# RPS14 – 40S ribosomal protein S14 in Sus scrofa

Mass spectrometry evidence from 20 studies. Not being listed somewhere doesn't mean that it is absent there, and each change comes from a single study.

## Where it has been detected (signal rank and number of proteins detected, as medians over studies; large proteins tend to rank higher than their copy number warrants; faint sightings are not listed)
• pituitary gland; rank 140 of 6400 (1 study)
• pancreas; rank 140 of 6000 (1 study)
• airway leukocytes; rank 380 of 2400 (1 study)
• lung; rank 550 of 4200 (2 studies, 280 to 810)
• lung; rank 290 of 920 (1 study)
• jejunum (Sus scrofa domesticus with Porcine epidemic diarrhea virus); rank 390 of 1300 (1 study)
• skeletal muscle; rank 500 of 1900 (2 studies, 480 to 530)
• liver; rank 520 of 1900 (1 study)
• heart; rank 580 of 2400 (1 study)
• jejunum; rank 450 of 1300 (1 study)
• lung upper lobe; rank 920 of 2900 (1 study)
• lung lower lobe; rank 1000 of 3200 (1 study)
• longissimus dorsi muscle; rank 1300 of 5100 (1 study)
• cerebral cortex; rank 1300 of 4600 (1 study)
• heart left ventricle; rank 700 of 1300 (1 study)
• anterior pituitary cells; rank 1900 of 6400 (1 study)
• granulosa cells; rank 1400 of 3100 (1 study)
• artery; rank 1200 of 2100 (1 study)
• caudate nucleus; rank 2000 of 5100 (1 study)

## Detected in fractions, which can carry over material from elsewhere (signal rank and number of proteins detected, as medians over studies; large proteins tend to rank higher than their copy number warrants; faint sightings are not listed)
• stomach, extracellular matrix; rank 61 of 560 (1 study)
• small intestine, extracellular matrix; rank 95 of 700 (1 study)
• liver, microsomes; rank 180 of 1800 (1 study)
• gastric parietal cells, tubulovesicles; rank 600 of 2400 (1 study)

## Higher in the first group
• postnatal day 1 vs adult, in liver microsomes of Göttingen minipigs: 17-fold (n=4)
• gestational day 108 vs adult, in liver microsomes of Göttingen minipigs: 18-fold (n=4)